# At3g16230 AT3G16230 protein, Arabidopsis thaliana

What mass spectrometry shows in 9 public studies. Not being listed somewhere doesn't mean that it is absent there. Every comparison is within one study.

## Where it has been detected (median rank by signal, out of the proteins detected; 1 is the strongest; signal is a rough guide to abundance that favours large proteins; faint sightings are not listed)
* whole plant	rank 1900 of 6500 (3 studies, 1800 to 3000)
* seedling	rank 2000 of 6300 (3 studies, 1900 to 4000)
* seed	rank 3500 of 7800 (1 study)
* mature pollen	rank 2500 of 3700 (1 study)

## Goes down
* nitrogen starvation vs control with nitrogen [Arabidopsis thaliana Col-0 plants]: 1.9x (n=4)
* nitrogen starvation vs control with nitrogen, in atg5 knockout [Arabidopsis thaliana plants]: 2.5x (n=4)
* nitrogen starvation vs control with nitrogen, in atg7 knockout [Arabidopsis thaliana plants]: 3x (n=4)
* nitrogen starvation vs control with nitrogen, in atg8 nine-gene mutant [Arabidopsis thaliana plants]: 2.3x (n=4)

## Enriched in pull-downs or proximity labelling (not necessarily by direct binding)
* AtGRP7 RNA-bait pull-down vs empty beads [pull-downs with beads from nucleoplasmic protein extract of Arabidopsis thaliana]: 2.2x (n=4)